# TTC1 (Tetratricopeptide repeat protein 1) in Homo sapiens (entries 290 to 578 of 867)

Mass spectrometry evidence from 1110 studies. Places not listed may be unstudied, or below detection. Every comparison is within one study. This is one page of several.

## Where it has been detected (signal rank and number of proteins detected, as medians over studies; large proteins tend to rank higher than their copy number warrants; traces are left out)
- HFFF-TERT fibroblasts; rank 1800 of 6900 (2 studies, 1600 to 2100)
- HEK293T cells (Homo sapiens with Severe acute respiratory syndrome coronavirus 2); rank 1600 of 5200 (1 study)
- iPSC-derived retinal pigment epithelium; rank 1900 of 7600 (1 study)
- HFFF-TERT fibroblasts (Homo sapiens with Vaccinia virus); rank 1800 of 6900 (2 studies, 1700 to 2000)
- keratinocytes; rank 1400 of 4000 (5 studies, 1000 to 2000)
- MDA-MB-231-LM2 cells; rank 1700 of 5600 (1 study)
- NCH82 cells; rank 1100 of 2600 (1 study)
- Caco-2 cells (Homo sapiens with Severe acute respiratory syndrome coronavirus 2); rank 1600 of 5100 (4 studies, 1200 to 2000)
- A549 cells (Homo sapiens with Severe acute respiratory syndrome coronavirus 2); rank 1400 of 4100 (4 studies, 940 to 2000)
- NT2-D1 cells; rank 1600 of 4800 (1 study)
- COR-L24 cells; rank 2100 of 8500 (1 study)
- epidermis; rank 1200 of 2600 (1 study)
- LNCaP-abl cells; rank 990 of 1900 (1 study)
- brainstem; rank 1400 of 4000 (1 study)
- A549-ACE2 cells (Homo sapiens with Severe acute respiratory syndrome coronavirus 2); rank 1700 of 5700 (3 studies, 1400 to 1900)
- BE(2)-C cells; rank 2000 of 7400 (1 study)
- brain microvascular endothelial cells; rank 1600 of 4900 (5 studies, 1500 to 2200)
- circulating osteoprogenitor cells; rank 1200 of 2900 (1 study)
- coronary artery endothelial cells; rank 1600 of 4700 (3 studies, 1300 to 1800)
- AML cells; rank 1800 of 5800 (4 studies, 1400 to 3700)
- H460 cells; rank 1600 of 4800 (2 studies, 1500 to 1700)
- HCT116 cells; rank 1700 of 5300 (31 studies, middle half 1300 to 1800)
- induced neurons; rank 1800 of 5900 (5 studies, 1000 to 2400)
- neuroblastoma cells; rank 1400 of 3800 (1 study)
- mesangial cells; rank 1900 of 6800 (1 study)
- LOUCY cells; rank 1400 of 3600 (1 study)
- Huh7 xenograft tumor (Homo sapiens with Mus musculus); rank 1500 of 4400 (1 study)
- MDA-MB-436 cells; rank 940 of 1600 (1 study)
- OCI-AML3 cells; rank 1500 of 4300 (3 studies, 1400 to 1600)
- telencephalic organoids; rank 1800 of 5900 (1 study)
- MDA-MB-415 cells; rank 1500 of 4000 (1 study)
- lung tumor; rank 1900 of 6600 (3 studies, 1800 to 2300)
- 2102Ep cells; rank 1300 of 3200 (1 study)
- SK-OV-3 cells; rank 1500 of 3900 (5 studies, 330 to 2500)
- TT cells; rank 2100 of 8100 (1 study)
- N/TERT keratinocytes; rank 1600 of 4700 (1 study)
- NCI-H2030 cells; rank 1800 of 5600 (2 studies, 1600 to 1900)
- kidney; rank 1500 of 4200 (2 studies, 1100 to 2000)
- prostate cancer cells; rank 2000 of 7100 (3 studies, 720 to 4100)
- HPDE cells; rank 1200 of 2500 (1 study)
- SW1990 cells; rank 2000 of 7000 (1 study)
- iPS cells; rank 1600 of 4300 (3 studies, 1000 to 2500)
- epithelial cells; rank 1300 of 2900 (1 study)
- urothelial tumoroids; rank 1500 of 3800 (1 study)
- skin tumor; rank 1900 of 6500 (1 study)
- A549 cells (Homo sapiens with Human adenovirus C serotype 5); rank 1800 of 5600 (1 study)
- cancer-associated fibroblasts; rank 2000 of 6700 (2 studies, 1800 to 2100)
- WM-266-4 cells; rank 1200 of 2500 (1 study)
- astrocytes; rank 1500 of 4000 (3 studies, 1200 to 2600)
- iPSC-derived midbrain progenitor cells; rank 2000 of 6700 (1 study)
- exocrine pancreas; rank 2000 of 6700 (1 study)
- skin organoid epidermis; rank 2000 of 7100 (1 study)
- U251 cells; rank 1800 of 5400 (3 studies, 1100 to 2300)
- tumor; rank 1900 of 6200 (1 study)
- A549-hACE2 cells (Homo sapiens with Severe acute respiratory syndrome coronavirus 2); rank 2000 of 6700 (1 study)
- SET-2 cells; rank 1900 of 5900 (1 study)
- ABC-1 cells; rank 1400 of 3300 (1 study)
- EBC-1 cells; rank 1700 of 5000 (2 studies, 960 to 2500)
- LS174T cells; rank 1400 of 3500 (1 study)
- H1688 cells; rank 1100 of 2200 (1 study)
- A549-hACE2 cells; rank 2000 of 6700 (1 study)
- BT-474 cells; rank 1900 of 5800 (4 studies, 1400 to 2300)
- ACH-3P cells; rank 1200 of 2600 (1 study)
- cultured cancer cells; rank 2200 of 8300 (1 study)
- skin fibroblasts; rank 1600 of 4300 (8 studies, middle half 1100 to 2200)
- entorhinal cortex; rank 1700 of 4800 (1 study)
- SiHa cells (Homo sapiens with Human papillomavirus type 16); rank 1500 of 3900 (1 study)
- BT40 cells; rank 1700 of 4600 (1 study)
- H9 embryonic stem cells; rank 1700 of 4600 (1 study)
- SGBS preadipocytes; rank 1300 of 2600 (1 study)
- RMG-1 cells; rank 1200 of 2500 (1 study)
- acute myeloid leukemia cells; rank 1600 of 4300 (1 study)
- BJ-5ta cells; rank 2000 of 6400 (1 study)
- MO3.13 cells; rank 1300 of 2600 (2 studies, 1200 to 1300)
- C-28/I2 cells; rank 1500 of 3800 (1 study)
- PANC-1 and stellate cell co-culture; rank 1200 of 2200 (1 study)
- OV231 cells; rank 2100 of 7200 (1 study)
- Calu-3 cells; rank 2200 of 7400 (2 studies, 1500 to 2800)
- SW48 cells; rank 1500 of 3400 (1 study)
- HSC-6 cells; rank 1400 of 3200 (1 study)
- 451Lu cells; rank 1600 of 4000 (1 study)
- MelJuSo cells; rank 1800 of 5000 (2 studies, 1500 to 2000)
- OKF6/TERT1 cells; rank 1600 of 4100 (1 study)
- dermal lymphatic endothelial cells; rank 1700 of 4600 (1 study)
- platelets; rank 1400 of 3300 (4 studies, 870 to 1700)
- SUIT-2 cells; rank 1300 of 2500 (1 study)
- vertebra bone marrow; rank 1900 of 5400 (1 study)
- NB1 cells; rank 2300 of 8300 (2 studies, 2100 to 2600)
- SEM cells; rank 2300 of 8100 (1 study)
- BxPC-3 cells; rank 1200 of 2400 (1 study)
- A549-ACE2 cells; rank 1900 of 5700 (3 studies, 1400 to 2000)
- MFM223 and MDA-MB-231 cells; rank 2100 of 6900 (1 study)
- temporal cortex; rank 1800 of 4800 (2 studies, 1500 to 2000)
- A549-ACE2 cells (Homo sapiens with Severe acute respiratory syndrome-related coronavirus); rank 1900 of 5700 (1 study)
- LNCaP cells; rank 2000 of 6100 (6 studies, 1600 to 3900)
- skin-derived mast cells; rank 1600 of 4100 (1 study)
- Panc 10.05 cells; rank 1900 of 5500 (1 study)
- Flp-In T-REx 293 cells; rank 2400 of 8300 (1 study)
- BT-20 cells; rank 2000 of 6000 (2 studies, 1900 to 2100)
- iPSC-derived macrophages; rank 1900 of 5300 (3 studies, 1400 to 3100)
- 1BR3-hTERT cells; rank 2200 of 7400 (1 study)
- OMM2.5 cells; rank 1500 of 3400 (1 study)
- ME-1 cells; rank 2000 of 5800 (1 study)
- heart; rank 1400 of 3000 (2 studies, 1100 to 1700)
- SKOV3-IP1 cells; rank 2100 of 6300 (1 study)
- intestine; rank 1200 of 2200 (1 study)
- HFF-1 cells (Homo sapiens with Monkeypox virus); rank 1400 of 3000 (1 study)
- breast tumor; rank 1800 of 4500 (4 studies, 1600 to 2500)
- bile duct; rank 1800 of 4600 (1 study)
- dermal microvascular endothelial cells; rank 2200 of 6700 (2 studies, 1300 to 3000)
- aortic valve; rank 1600 of 3800 (1 study)
- HCCLM3 cells; rank 2000 of 5800 (1 study)
- esophagus; rank 2000 of 5800 (3 studies, 1700 to 2000)
- LM3 cells; rank 1900 of 5300 (1 study)
- pancreatic islets; rank 1800 of 4700 (3 studies, 1800 to 2100)
- subcutaneous adipose tissue; rank 1800 of 4800 (2 studies, 1700 to 1900)
- cerebral organoids; rank 2100 of 6100 (7 studies, 1500 to 3500)
- SK-N-SH cells; rank 1500 of 3300 (1 study)
- 22Rv1 cells; rank 1900 of 5100 (8 studies, middle half 1400 to 2500)
- SK-N-SH cells (Homo sapiens with Japanese encephalitis virus); rank 1500 of 3200 (1 study)
- perirhinal cortex; rank 1900 of 4900 (1 study)
- monocyte-derived macrophages; rank 2000 of 5700 (6 studies, 1600 to 4100)
- differentiated neurons; rank 1500 of 3200 (1 study)
- myoblasts (Homo sapiens with Zika virus); rank 1500 of 3300 (1 study)
- bone marrow mesenchymal progenitor cells; rank 1600 of 3500 (1 study)
- iPSC-derived myoblasts; rank 2000 of 5700 (1 study)
- Purkinje cells; rank 1600 of 3400 (1 study)
- TIG-3 cells; rank 2200 of 6700 (1 study)
- bone marrow stromal stem cells; rank 1600 of 3700 (1 study)
- intestinal epithelial cell monolayers; rank 2000 of 5500 (1 study)
- retinal pigment epithelium; rank 2300 of 7100 (1 study)
- CFPAC-1 cells; rank 1300 of 2300 (1 study)
- right atrium; rank 2000 of 5200 (2 studies, 1800 to 2100)
- dermal fibroblasts; rank 2100 of 5700 (9 studies, middle half 1800 to 3100)
- myoblasts; rank 1600 of 3400 (1 study)
- SaOS-2 cells; rank 2300 of 7000 (1 study)
- CD8+ CAR-T cells; rank 2200 of 6400 (1 study)
- MCF7 and T47D cells; rank 2400 of 7400 (1 study)
- SK-N-SH cells (Homo sapiens with West Nile virus); rank 1600 of 3200 (1 study)
- pancreas; rank 2200 of 6300 (2 studies, 1800 to 2500)
- IGROV1 cells; rank 2000 of 5200 (1 study)
- NB4 cells; rank 1900 of 4900 (2 studies, 1700 to 2200)
- A549 cells (Homo sapiens with Influenza B virus); rank 2000 of 5300 (1 study)
- cardiac fibroblasts; rank 1700 of 3900 (1 study)
- pluripotent stem cell-derived neurons; rank 1800 of 4100 (1 study)
- NCI-H838 cells; rank 1600 of 3100 (1 study)
- HT-1080 cells; rank 2000 of 5000 (5 studies, 1700 to 3400)
- AsPC-1 cells; rank 2000 of 5300 (2 studies, 2000 to 2100)
- lung; rank 2100 of 5800 (5 studies, 1500 to 2700)
- SU.86.86 cells; rank 2500 of 7900 (1 study)
- metastatic pancreatic ductal adenocarcinoma tumor; rank 2300 of 7000 (1 study)
- cortical organoids; rank 2000 of 4900 (3 studies, 1500 to 2100)
- synovial fibroblasts; rank 1800 of 4100 (2 studies, 720 to 2900)
- QH cells; rank 1700 of 3500 (1 study)
- SW480 and SW620 cells; rank 1700 of 3700 (1 study)
- pancreatic duct-like organoids; rank 2000 of 5200 (2 studies, 1400 to 2600)
- U2OS cells; rank 2100 of 5400 (17 studies, middle half 1600 to 2300)
- adipose-derived stem cells; rank 1600 of 3100 (1 study)
- Capan-2 cells; rank 1700 of 3700 (2 studies, 1300 to 2100)
- H226 cells; rank 1600 of 3100 (1 study)
- thymus; rank 1600 of 3100 (1 study)
- skin; rank 1900 of 4700 (5 studies, 1700 to 3200)
- RPTEC/TERT1 cells; rank 1600 of 3300 (2 studies, 1200 to 2100)
- premotor cortex; rank 1700 of 3700 (1 study)
- memory T cells; rank 2100 of 5500 (1 study)
- alveolar type 2 epithelial cells; rank 1400 of 2600 (1 study)
- SK-N-BE(2)-C cells; rank 2000 of 4700 (1 study)
- HEK293 Flp-In cells; rank 2600 of 8400 (1 study)
- HPNE cells; rank 2000 of 4900 (1 study)
- synovial membrane; rank 2400 of 7000 (1 study)
- PC-3 and PC-3M cells; rank 1500 of 2600 (1 study)
- prostate cancer organoids; rank 2400 of 7100 (1 study)
- HUVEC-CS cells; rank 2200 of 5900 (1 study)
- lentoid bodies; rank 2700 of 8700 (1 study)
- pelvis bone marrow; rank 2100 of 5500 (1 study)
- vertebra; rank 2200 of 5700 (1 study)
- KM12SM cells; rank 2400 of 6700 (1 study)
- SeAx cells; rank 1700 of 3500 (1 study)
- granulosa cells; rank 2100 of 5200 (2 studies, 1300 to 2800)
- spleen; rank 1700 of 3200 (1 study)
- monocyte-derived mature dendritic cells (Homo sapiens with Human alphaherpesvirus 1); rank 1800 of 3900 (1 study)
- triple-negative breast cancer cells; rank 1400 of 2300 (1 study)
- iPSC-derived microglia; rank 2400 of 6500 (1 study)
- KG-1 cells; rank 2300 of 6000 (1 study)
- Caco-2 cells; rank 2100 of 4900 (6 studies, 1300 to 3000)
- mature monocyte-derived dendritic cells (Homo sapiens with human herpesvirus 1); rank 1800 of 3800 (1 study)
- KG-1a cells; rank 2300 of 6000 (1 study)
- heart left ventricle; rank 2400 of 6800 (2 studies, 2000 to 2900)
- right ventricle myocardium; rank 1500 of 2600 (1 study)
- stratum corneum; rank 1800 of 3500 (1 study)
- H1975 cells; rank 1600 of 3000 (1 study)
- left atrium; rank 2200 of 5300 (1 study)
- intrahepatic cholangiocarcinoma cell lines; rank 1500 of 2700 (1 study)
- HepG2 cells; rank 2400 of 6400 (18 studies, middle half 1400 to 2600)
- CD8+ T cells; rank 1600 of 2800 (2 studies, 1400 to 1800)
- colorectal tumor; rank 2100 of 5100 (4 studies, 1700 to 2800)
- mature monocyte-derived dendritic cells (Homo sapiens with human herpesvirus 2); rank 1900 of 3800 (1 study)
- aortic smooth muscle cells; rank 2200 of 5300 (1 study)
- pancreatic neuroendocrine neoplasm; rank 2500 of 7000 (1 study)
- skeletal muscle myotubes; rank 1800 of 3400 (2 studies, 1500 to 2000)
- sensorimotor cortex; rank 1700 of 3200 (1 study)
- articular chondrocytes; rank 2600 of 7200 (1 study)
- ovarian tumor; rank 2600 of 7300 (3 studies, 1800 to 3100)
- fibroblasts; rank 2500 of 6800 (5 studies, 1800 to 3800)
- SK-N-BE(2) cells; rank 2500 of 6600 (2 studies, 1900 to 3000)
- NCI-H660 cells; rank 2900 of 9500 (1 study)
- HFF-1 cells; rank 2200 of 5400 (3 studies, 1700 to 3100)
- iPSC-derived cardiomyocytes; rank 2400 of 6100 (6 studies, 860 to 4000)
- peripheral blood leukocytes; rank 1900 of 4100 (1 study)
- Ewing sarcoma xenograft tumors (Homo sapiens with Mus musculus); rank 2300 of 5600 (1 study)
- ChiPS4 cells; rank 1900 of 3900 (1 study)
- Hs 578T cells; rank 2300 of 5600 (2 studies, 1800 to 2800)
- Huh1 cells; rank 2400 of 5900 (2 studies, 2300 to 2400)
- umbilical cord blood; rank 1400 of 2200 (1 study)
- valve interstitial cells; rank 2700 of 7600 (1 study)
- endothelial cells; rank 2000 of 4300 (1 study)
- proximal tubular epithelial cells; rank 2500 of 6400 (1 study)
- midbrain organoids; rank 2100 of 4400 (2 studies, 1600 to 2500)
- KGN cells; rank 2000 of 4100 (3 studies, 2000 to 2500)
- 92-1 cells; rank 1700 of 2900 (1 study)
- N/TERT-1 keratinocytes; rank 2600 of 6900 (1 study)
- BT12 cells; rank 1500 of 2400 (1 study)
- HPAF-II cells; rank 2000 of 3800 (2 studies, 1500 to 2400)
- pancreatic tumor; rank 2900 of 8200 (2 studies, 2700 to 3100)
- SCC13 cells; rank 2100 of 4400 (1 study)
- neutrophils; rank 2300 of 5000 (1 study)
- mature monocyte-derived dendritic cells; rank 2000 of 3800 (1 study)
- H1792 cells; rank 1700 of 2900 (1 study)
- HFFF-TERT fibroblasts (Homo sapiens with human cytomegalovirus); rank 2400 of 5800 (1 study)
- induced regulatory T cells; rank 1900 of 3500 (1 study)
- monocyte-derived mature dendritic cells (Homo sapiens with Human alphaherpesvirus 2); rank 2000 of 3900 (1 study)
- A549 cells (Homo sapiens with Influenza A virus); rank 2700 of 7100 (4 studies, 2200 to 4600)
- blastocyst; rank 2500 of 5800 (1 study)
- patient-derived glioblastoma cells; rank 2100 of 4100 (1 study)
- H4 neuroglioma cells; rank 1900 of 3500 (1 study)
- PL45 cells; rank 1600 of 2500 (1 study)
- bone marrow mesenchymal stromal cells; rank 2300 of 4800 (2 studies, 2100 to 2400)
- interventricular septum; rank 2400 of 5400 (1 study)
- epidermis of skin equivalent; rank 2000 of 3700 (1 study)
- IMR-90 cells; rank 2900 of 7500 (1 study)
- monocytes; rank 2100 of 3900 (1 study)
- OE19 cells; rank 1900 of 3200 (1 study)
- middle temporal gyrus; rank 1900 of 3200 (1 study)
- head and neck squamous cell carcinoma tumor; rank 3200 of 9200 (1 study)
- adrenal gland; rank 2600 of 6300 (3 studies, 2200 to 3000)
- monocyte-derived mature dendritic cells; rank 2100 of 3900 (1 study)
- UPMD2 cells; rank 1900 of 3200 (1 study)
- RPE1 cells; rank 2100 of 3800 (4 studies, 1000 to 2600)
- C3A cells; rank 2000 of 3400 (1 study)
- colorectal cancer organoids; rank 2700 of 6200 (3 studies, 1600 to 2900)
- melanoma; rank 2900 of 7300 (3 studies, 810 to 3100)
- colon mucosa; rank 2100 of 3700 (4 studies, 1800 to 3000)
- left ventricle; rank 2500 of 5600 (4 studies, 2000 to 4300)
- cervical squamous cell carcinoma cells; rank 2700 of 6300 (1 study)
- skull; rank 2400 of 5100 (1 study)
- HGEK-16 gingival keratinocytes (Homo sapiens with Aggregatibacter aphrophilus with Aggregatibacter actinomycetemcomitans); rank 2000 of 3300 (1 study)
- pleura; rank 2500 of 5500 (1 study)
- neural stem cell spheroids; rank 1800 of 2600 (1 study)
- thoracic aorta; rank 2800 of 6800 (1 study)
- high-grade glioma; rank 2300 of 4600 (1 study)
- astrocytes (Homo sapiens with Severe acute respiratory syndrome coronavirus 2); rank 2600 of 5600 (1 study)
- activated CD4+ T cells; rank 2000 of 3400 (1 study)
- conventional CD4+ T cells; rank 1900 of 3000 (1 study)
- Huh-7 Lunet cells; rank 1800 of 2700 (1 study)
- liver metastasis; rank 2900 of 7000 (1 study)
- myocardium; rank 2700 of 6000 (1 study)
- tumor pericytes; rank 2600 of 5600 (1 study)
- colon; rank 2400 of 4800 (3 studies, 1900 to 2800)
- SF188 cells; rank 1800 of 2800 (1 study)
- HGEK-16 gingival keratinocytes (Homo sapiens with Aggregatibacter aphrophilus); rank 2000 of 3300 (1 study)
- naive T cells; rank 2600 of 5400 (1 study)
- blood neutrophils; rank 2300 of 4200 (4 studies, 1900 to 2600)
- breast; rank 2900 of 6600 (2 studies, 2400 to 3300)
- hippocampal graft (Homo sapiens with Mus musculus); rank 3100 of 7600 (1 study)
- HGEK-16 gingival keratinocytes; rank 2000 of 3100 (1 study)
- peripheral blood AML blasts; rank 2600 of 5500 (1 study)
- peripheral blood leukemia cells; rank 2700 of 5600 (3 studies, 2400 to 2800)
- CD4+ CAR-T cells; rank 2600 of 5100 (1 study)
- UPMM3 cells; rank 2000 of 3200 (1 study)
- MCF7-TR cells; rank 2000 of 3100 (1 study)
- bladder cancer cell lines; rank 2500 of 4900 (1 study)
- DKFZ-BT40 cells; rank 2700 of 5600 (1 study)
- cytotrophoblast progenitor cells; rank 1900 of 2900 (1 study)
- colon submucosa/wall; rank 2000 of 3000 (1 study)
- fibroblasts (Homo sapiens with Murine respirovirus); rank 3100 of 7300 (1 study)
- pancreatic tumor epithelium; rank 2000 of 3200 (1 study)
- testis; rank 2800 of 5700 (1 study)
- Merkel cell carcinoma xenograft tumor (Homo sapiens with Mus musculus); rank 3800 of 11000 (1 study)
- NCI-H1650 cells; rank 2100 of 3300 (1 study)